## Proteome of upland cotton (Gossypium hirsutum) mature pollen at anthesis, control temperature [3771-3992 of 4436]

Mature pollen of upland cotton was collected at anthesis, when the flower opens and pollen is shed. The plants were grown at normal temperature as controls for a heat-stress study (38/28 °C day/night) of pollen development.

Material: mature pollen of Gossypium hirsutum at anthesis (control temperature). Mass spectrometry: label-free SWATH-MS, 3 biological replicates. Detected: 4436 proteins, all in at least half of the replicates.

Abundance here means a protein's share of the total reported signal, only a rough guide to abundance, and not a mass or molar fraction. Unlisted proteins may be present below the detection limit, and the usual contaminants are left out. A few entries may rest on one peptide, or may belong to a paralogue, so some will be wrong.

LOC107890945 (pyruvate decarboxylase): 4.5 ppm; LOC107903554 (Norbelladine synthase): 4.5 ppm; LOC107906466 (Pleiotropic drug resistance protein 1): 4.5 ppm; LOC107925242 (Aspartic proteinase A1 isoform X2): 4.5 ppm; LOC107951883 (Uncharacterized protein): 4.5 ppm; LOC107958961 (Probable sugar phosphate/phosphate translocator At4g32390): 4.5 ppm; LOC107946948 (MICOS complex subunit mic25a-like): 4.5 ppm; LOC107945864 (Protein TSS isoform X2): 4.4 ppm; A0A1U8HWI4: 4.4 ppm; LOC107951608 (RNA helicase): 4.4 ppm.
LOC107940446 (Delta(3)-Delta(2)-enoyl-CoA isomerase): 4.4 ppm; LOC107908878 (PRKR-interacting protein 1): 4.4 ppm; LOC107957149 (Ureidoglycolate hydrolase-like): 4.4 ppm; LOC107945388 (Uncharacterized protein isoform X1): 4.4 ppm; AT1 (AT-hook motif nuclear-localized protein): 4.4 ppm; LOC107891320 (Calcium-transporting ATPase): 4.4 ppm; LOC107888863 (Electron transfer flavoprotein subunit beta): 4.4 ppm; LOC107914585 (Uncharacterized protein isoform X3): 4.4 ppm; GhPIP2;4 (Aquaporin PIP24): 4.4 ppm; LOC107924205 (Serine/arginine-rich splicing factor 11): 4.4 ppm.
LOC107902058 (Pre-mRNA-splicing factor SPF27 homolog isoform X2): 4.4 ppm; LOC107903474 (Acetolactate synthase small subunit 2, chloroplastic): 4.4 ppm; LOC107958261 (Uncharacterized protein LOC107958261): 4.4 ppm; LOC107953195 (Histone H2A): 4.3 ppm; LOC107935079 (U2 small nuclear ribonucleoprotein B'' 2): 4.3 ppm; LOC107914295 (Splicing factor 3B subunit 4): 4.3 ppm; LOC107926880 (Golgi apparatus membrane protein TVP23): 4.3 ppm; LOC107941127 (DNA repair RAD52-like protein 2, chloroplastic): 4.3 ppm; LOC107913632 (UDP-glucuronate decarboxylase): 4.3 ppm; LOC107897443 (Nascent polypeptide-associated complex subunit beta): 4.3 ppm.
LOC107890549 (hydroxyacylglutathione hydrolase): 4.3 ppm; A0A1U8JFG0: 4.3 ppm; LOC107937073 (Uncharacterized protein At5g01610): 4.3 ppm; LOC107902972 (Eukaryotic translation initiation factor 2A): 4.3 ppm; LOC107900724 (Clustered mitochondria protein homolog): 4.3 ppm; LOC107957367 (ATPase GET3B isoform X1): 4.3 ppm; LOC107960440 (Ras-related protein RABA1c): 4.3 ppm; LOC107901333 (Synaptotagmin-5): 4.3 ppm; LOC107920519 (SUPPRESSOR OF ABI3-5): 4.3 ppm; A0A1U8KRE3: 4.3 ppm.
LOC107910972 (Importin subunit alpha): 4.2 ppm; LOC107891292 (Zinc finger CCCH domain-containing protein 30): 4.2 ppm; LOC107888622 (Transcription factor PRE5): 4.2 ppm; LOC107952123 (2-C-methyl-D-erythritol 2,4-cyclodiphosphate synthase): 4.2 ppm; LOC107960094 (anthranilate synthase): 4.2 ppm; LOC107910269 (Lysine--tRNA ligase): 4.2 ppm; LOC107901779 (16 kDa subunit of oxygen evolving system of photosystem II): 4.2 ppm; LOC107930179 (Thylakoid lumenal 17.4 kDa protein, chloroplastic): 4.2 ppm; LOC107928951 (Probable quinone oxidoreductase): 4.2 ppm; LOC107938483 (50S ribosomal protein L7/L12): 4.2 ppm.
LOC107957589 (Floral homeotic protein PMADS 1-like): 4.2 ppm; LOC107922116 (Coiled-coil domain-containing protein 124): 4.2 ppm; LOC107950274 (Actin-depolymerizing factor 2): 4.2 ppm; LOC107952710 (40S ribosomal protein S8): 4.2 ppm; LOC107901340 (Heparanase-like protein 3 isoform X1): 4.2 ppm; LOC107914298 (Aminopeptidase P1 isoform X3): 4.2 ppm; A0A1U8NIU9: 4.2 ppm; A0A1U8M3V5: 4.2 ppm; LOC107886227 (Omega-hydroxypalmitate O-feruloyl transferase): 4.2 ppm; I1T4R1 (Sucrose synthase): 4.2 ppm.
LOC107937771 (Clathrin light chain): 4.2 ppm; LOC107947110 (Protein SEH1): 4.2 ppm; LOC107897361 (ESCRT-related protein CHMP1B): 4.2 ppm; LOC107923881 (Rho-N domain-containing protein 1, chloroplastic): 4.2 ppm; LOC107940649 (Ribonuclease 1): 4.1 ppm; LOC107955231 (U6 snRNA-associated Sm-like protein LSm5): 4.1 ppm; A0A1U8KR78: 4.1 ppm; LOC107916832 (PSME3-interacting protein): 4.1 ppm; LOC107908776 (glucan endo-1,3-beta-D-glucosidase): 4.1 ppm; LOC107913141 (DNA-binding protein DDB_G0278111 isoform X1): 4.1 ppm.
LOC107929544 (CLP protease regulatory subunit CLPX1, mitochondrial isoform X5): 4.1 ppm; LOC107924276 (aminobutyraldehyde dehydrogenase): 4.1 ppm; LOC107944094 (LOW QUALITY PROTEIN: bifunctional dethiobiotin synthetase/7,8-diamino-pelargonic acid aminotransferase, mitochondrial): 4.1 ppm; LOC107924637 (Glycine cleavage system H protein): 4.1 ppm; LOC107940373 (Dynamin-related protein 4A): 4.1 ppm; LOC107913542 (Cysteine protease RD19A): 4.1 ppm; LOC107901121 (Ectonucleotide pyrophosphatase/phosphodiesterase family member 3): 4.1 ppm; LOC107910305 (Uncharacterized protein isoform X1): 4.1 ppm; LOC107912287 (Protein COP1 SUPPRESSOR 2): 4 ppm; LOC107931213 (Thioredoxin-like 3-3): 4 ppm.
LOC107912733 (mannose-6-phosphate isomerase): 4 ppm; LOC107937912 (Putative gamma-glutamylcyclotransferase): 4 ppm; LOC107960169 (Fumarylacetoacetase): 4 ppm; A0A1U8NMT5: 4 ppm; LOC107959227 (J domain-containing protein spf31): 4 ppm; LOC107946002 (ATP-dependent Clp protease proteolytic subunit): 4 ppm; LOC107937305 (Yippee domain-containing protein): 4 ppm; LOC107920751 (GDSL esterase/lipase CPRD49): 4 ppm; LOC107963804 (Mitogen-activated protein kinase): 4 ppm; LOC107943985 (60S acidic ribosomal protein P2-1): 4 ppm.
LOC107912053 (Peroxidase): 4 ppm; LOC107933242 (Protein pleiotropic regulatory locus 1): 4 ppm; LOC107953524 (Zinc finger CCCH domain-containing protein 14): 4 ppm; LOC107941247 (Protein SLOW GREEN 1, chloroplastic): 4 ppm; A0A1U8KP81: 4 ppm; LOC107940325 (26S proteasome non-ATPase regulatory subunit 14 homolog): 4 ppm; LOC107928199 (Large ribosomal subunit protein uL22c): 4 ppm; LOC107922481 (Stomatin-like protein 2, mitochondrial): 3.9 ppm; LOC107903355 (Sulfotransferase): 3.9 ppm; A0A1U8M2R7: 3.9 ppm.
LOC107892125 (Nuclear pore complex protein GP210): 3.9 ppm; A0A1U8NZ89: 3.9 ppm; A0A1U8LRM5: 3.9 ppm; LOC107930109 (Cyclin-dependent kinase C-2): 3.9 ppm; LOC107918101 (alcohol dehydrogenase): 3.9 ppm; LOC107899179 (GDSL esterase/lipase LTL1): 3.9 ppm; LOC107929365 (Uncharacterized protein isoform X2): 3.9 ppm; LOC107886419 (Pathogenesis-related thaumatin-like protein 3.5): 3.9 ppm; A0A1U8JGV1: 3.9 ppm; LOC107962106 (Very-long-chain aldehyde decarbonylase CER1): 3.9 ppm.
LOC107904778 (Protein M7): 3.9 ppm; A0A1U8N0I7: 3.9 ppm; LOC107910246 (14-3-3-like protein B): 3.9 ppm; LOC107925340 (LOW QUALITY PROTEIN: nifU-like protein 2, chloroplastic): 3.9 ppm; LOC107905976 (Endoplasmic reticulum oxidoreductin-1-like): 3.8 ppm; LOC107951555 (Syntaxin-81): 3.8 ppm; LOC107957609 (Vacuolar proton pump subunit B): 3.8 ppm; LOC107947461 (Fasciclin-like arabinogalactan protein 21): 3.8 ppm; LOC107936475 (Anamorsin homolog): 3.8 ppm; LOC107949792 (PLASMODESMATA CALLOSE-BINDING PROTEIN 2): 3.8 ppm.
LOC107952120 (RNA-binding protein Luc7-like 1 isoform X1): 3.8 ppm; LOC107940684 (Serpin-ZX): 3.8 ppm; LOC107924095 (Secretory carrier-associated membrane protein): 3.8 ppm; LOC107900898 (Probable beta-D-xylosidase 7): 3.8 ppm; LOC107901788 (Plectin isoform X6): 3.8 ppm; LOC107886441 (Chloroplast stem-loop binding protein of 41 kDa b, chloroplastic): 3.8 ppm; LOC107945219 (Glycine cleavage system H protein): 3.8 ppm; LOC107942751 (U6 snRNA-associated Sm-like protein LSm8): 3.8 ppm; LOC107900472 (Heat shock protein 70): 3.8 ppm; PME2 (Pectinesterase): 3.8 ppm.
LOC107949077 (Eukaryotic translation initiation factor 4B3): 3.8 ppm; LOC107894277 (PI-PLC X domain-containing protein At5g67130): 3.7 ppm; LOC107922162 (Aspartic proteinase-like): 3.7 ppm; LOC107961981 (N6-mAMP deaminase isoform X1): 3.7 ppm; LOC107895718 (Polyadenylate-binding protein 6 isoform X2): 3.7 ppm; LOC107945811 (Fructose-bisphosphate aldolase): 3.7 ppm; LOC107937603 (Rhomboid-like protein 19): 3.7 ppm; LOC107901159 (Profilin): 3.7 ppm; rps19 (Small ribosomal subunit protein uS19c): 3.7 ppm; LOC107933244 (Chaperone protein dnaJ 49): 3.7 ppm.
LOC107897258 (DNA polymerase delta subunit 3): 3.7 ppm; LOC107910658 (PHD finger protein ALFIN-LIKE): 3.7 ppm; A0A1U8JQY1: 3.7 ppm; LOC107909000 (Armadillo-like repeats domain-containing protein): 3.7 ppm; LOC107924195 (Protease Do-like 9): 3.7 ppm; LOC107947203 (Vacuolar protein sorting-associated protein 26A): 3.7 ppm; A0A1U8K2K0: 3.7 ppm; A0A1U8PHS4: 3.7 ppm; LOC107958490 (Protein FAM32A-like): 3.7 ppm; LOC107945230 (Uncharacterized protein isoform X1): 3.7 ppm.
LOC107920704 (Peptidyl-prolyl cis-trans isomerase): 3.7 ppm; LOC107905873 (DNA replication licensing factor MCM3): 3.7 ppm; LOC107912379 (Alpha-mannosidase): 3.7 ppm; LOC107922005 (Uncharacterized protein LOC107922005 isoform X3): 3.6 ppm; LOC107908923 (Dynamin-related protein 3A): 3.6 ppm; LOC107920034 (V-type proton ATPase subunit a): 3.6 ppm; LOC107897525 (Xaa-Pro aminopeptidase): 3.6 ppm; LOC107959846 (2-methylene-furan-3-one reductase-like): 3.6 ppm; LOC107896970 (Protein CMSS1): 3.6 ppm; LOC107910864 (Metalloendoproteinase 1): 3.6 ppm.
LOC107955470 (Protein OSB2, chloroplastic): 3.6 ppm; A0A1U8HXK7: 3.6 ppm; LOC107924516 (Outer envelope pore protein 37, chloroplastic): 3.6 ppm; LOC107889376 (Arginine/serine-rich coiled-coil protein 2 isoform X1): 3.6 ppm; LOC107932255 (O-acyltransferase): 3.6 ppm; LOC107897689 (Pyruvate kinase): 3.6 ppm; LOC107963773 (Tubulin beta chain): 3.6 ppm; LOC107952737 (Photosystem II reaction center Psb28 protein): 3.6 ppm; LOC107888994 (Vacuolar protein sorting-associated protein 28 homolog): 3.6 ppm; LOC107898974 (Uncharacterized protein isoform X5): 3.5 ppm.
A0A1U8JEX8: 3.5 ppm; LOC107889017 (Syntaxin-61): 3.5 ppm; LOC107930000 (PGR5-like protein 1B, chloroplastic): 3.5 ppm; LOC107954389 (S-adenosylmethionine synthase): 3.5 ppm; LOC107891319 (Transcription initiation factor IIB-2): 3.5 ppm; A0A1U8NUS7: 3.5 ppm; LOC107923860 (Chorismate synthase): 3.5 ppm; LOC107926947 (fructose-bisphosphate aldolase): 3.5 ppm; LOC107945034 (Universal stress protein PHOS32): 3.5 ppm; LOC107923128 (GDSL esterase/lipase At4g01130): 3.5 ppm.
LOC107945253 (Uncharacterized protein isoform X2): 3.5 ppm; LOC107958034 (Ubiquitin thioesterase OTU): 3.5 ppm; LOC107953786 (glucan endo-1,3-beta-D-glucosidase): 3.5 ppm; A0A1U8MTZ4: 3.5 ppm; LOC107925839 (Ankyrin repeat and SAM domain-containing protein 6): 3.5 ppm; LOC107953643 (Monocopper oxidase-like protein SKS1): 3.5 ppm; FTL (Flowering locus T-like protein): 3.5 ppm; LOC107931028 (Glutamate decarboxylase): 3.5 ppm; LOC107921779 (WD repeat-containing protein 74): 3.5 ppm; LOC107945662 (Pentatricopeptide repeat-containing protein At4g36680, mitochondrial): 3.5 ppm.
LOC107919979 (Fructose-bisphosphate aldolase): 3.5 ppm; ycf3 (Photosystem I assembly protein Ycf3): 3.5 ppm; LOC107893304 (Uncharacterized protein LOC107893304): 3.4 ppm; psaB (Photosystem I P700 chlorophyll a apoprotein A2): 3.4 ppm; LOC107901978 (DNA repair RAD52-like protein 2, chloroplastic): 3.4 ppm; LOC107936134 (Importin subunit alpha): 3.4 ppm; LOC107916110 (Uncharacterized protein At4g15545 isoform X3): 3.4 ppm; LOC107896026 (Serine/threonine-protein kinase BLUS1): 3.4 ppm; LOC107912571 (60S ribosomal protein L13a-4): 3.4 ppm; A0A1U8HUF8: 3.4 ppm.
LOC107953812 (Class V chitinase): 3.4 ppm; LOC107886462 (REF/SRPP-like protein At1g67360): 3.4 ppm; LOC107891346 (Septin and tuftelin-interacting protein 1 homolog 1): 3.4 ppm; LOC107936471 (Sorbitol dehydrogenase isoform X1): 3.4 ppm; LOC107920641 (Cell division protein FtsZ homolog 1, chloroplastic): 3.4 ppm; LOC107907123 (mitogen-activated protein kinase kinase): 3.4 ppm; LOC107916651 (60S acidic ribosomal protein P1): 3.4 ppm; A0A1U8PSF1: 3.4 ppm; LOC107952725 (Mitochondrial import receptor subunit TOM9-2): 3.4 ppm; A0A1U8N4X3: 3.4 ppm.
ADF1 (Actin depolymerizing factor): 3.4 ppm; LOC107920294 (26S proteasome non-ATPase regulatory subunit 11 homolog): 3.4 ppm; LOC107929891 (Desiccation-related protein PCC13-62): 3.4 ppm; LOC107927107 (Protein TIC110, chloroplastic): 3.3 ppm; LOC107938200 (UDP-glucuronate decarboxylase): 3.3 ppm; LOC107892936 (beta-ketoacyl-[acyl-carrier-protein] synthase I): 3.3 ppm; LOC107894067 (Probable protein arginine N-methyltransferase 6): 3.3 ppm; LOC107952069 (COP1-interactive protein 1): 3.3 ppm; LOC107893651 (CCR4-NOT transcription complex subunit 3 isoform X5): 3.3 ppm; LOC107927068 (60S ribosomal protein L22-2): 3.3 ppm.
LOC107950404 (Cinnamoyl-CoA reductase 1): 3.3 ppm; LOC107904869 (Cinnamoyl-CoA reductase 1): 3.3 ppm.